== rsmC (Ribosomal RNA small subunit methyltransferase C), Escherichia coli ==

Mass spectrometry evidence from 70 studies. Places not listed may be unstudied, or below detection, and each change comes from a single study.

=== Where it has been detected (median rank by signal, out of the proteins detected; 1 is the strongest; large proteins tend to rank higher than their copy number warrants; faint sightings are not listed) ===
  biofilm	#600 of 2100 (2 studies, 540 to 670)
  cultured cells (Escherichia coli with Escherichia phage hildybeyeler)	#720 of 2400 (1 study)
  cultured cells (Escherichia coli with Escherichia virus T7)	#870 of 2700 (1 study)
  cultured cells	#730 of 1800 (57 studies, middle half 520 to 810)
  cultured cells (Escherichia coli with Eggerthella lenta)	#770 of 1300 (1 study)
  adhered cells	#680 of 1000 (1 study)
  cultured cells (Escherichia coli with Piromyces finnis)	#860 of 1600 (1 study)
  biofilm (Proteus mirabilis with Escherichia coli)	#2400 of 5300 (1 study)
  biofilm (Proteus mirabilis with Escherichia coli with Enterococcus faecalis)	#2700 of 5700 (1 study)

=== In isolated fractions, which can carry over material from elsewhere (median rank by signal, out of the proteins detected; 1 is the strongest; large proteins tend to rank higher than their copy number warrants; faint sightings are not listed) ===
  cultured cells, 20S particles	#41 of 1100 (1 study)
  cultured cells, 30S ribosomal particles	#39 of 1000 (1 study)
  cultured cells, 40S particles	#89 of 1000 (1 study)
  cultured cells, ribosomes	#150 of 660 (1 study)
  cultured cells, 50S ribosomal particles	#200 of 860 (1 study)
  cultured cells, extracellular vesicles	#210 of 750 (1 study)
  cultured cells, insoluble fraction	#320 of 1600 (2 studies, 240 to 390)
  cultured cells, soluble high molecular weight fraction	#400 of 1800 (1 study)
  cultured cells, soluble fraction	#600 of 2100 (1 study)

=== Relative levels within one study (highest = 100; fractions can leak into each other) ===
  fractions of cultured cells: membrane vesicles, gradient fraction 2 100, membrane vesicles, gradient fraction 3 41, membrane vesicles, gradient fraction 11 32, membrane vesicles, gradient fraction 10 29, down to membrane vesicles, gradient fraction 6 17

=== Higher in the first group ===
  40S particles from sucrose gradients of Escherichia coli K-12 cells vs 50S ribosomal particles from sucrose gradients of Escherichia coli K-12 cells; 40S particles vs 50S particles, both in rneΔMTS strain: 2.5x (n=4)
  OOPS interphase (protein-RNA adducts) from UV-cross-linked Escherichia coli K-12 DH5α cells grown in M9LB medium; early stationary phase vs exponential phase: 1.4x (n=3)

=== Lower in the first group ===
  Escherichia coli K-12 cells growing in LB; 90 min outgrowth vs stationary phase (0 min): 1.5x (n=2)
  engineered formatotrophic Escherichia coli K4 strains carrying the mevalonate pathway plasmid; evolved K4Me2 vs K4e parental strain, during mevalonate production: 2.1x (n=4)

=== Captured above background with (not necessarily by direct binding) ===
  soluble lysate of Escherichia coli on Ni-NTA columns; Resc4 pull-down vs column without bait: 7.6x (n=2)
  pull-downs from Escherichia coli MG1655 lysate with immobilized DXPS-ABP 1 adducts; DXPS-ABP 1 adduct pull-down vs biotin control: 2.1x (n=3, technical repeats)

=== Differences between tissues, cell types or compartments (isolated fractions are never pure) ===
  Escherichia coli cultured cells; outer membrane vesicles vs parent whole bacteria: 6.9x higher (n=3)